## MHJ24.11 AT5g64130/MHJ24_11, Arabidopsis thaliana [Q93Z49]

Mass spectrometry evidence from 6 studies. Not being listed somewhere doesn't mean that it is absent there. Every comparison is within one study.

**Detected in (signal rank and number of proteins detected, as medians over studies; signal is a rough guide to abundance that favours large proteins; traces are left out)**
  mature pollen | rank 1400 of 3700 (1 study)
  seedling | rank 2000 of 3400 (4 studies, 1400 to 2800)
  whole plant | rank 6800 of 10000 (1 study)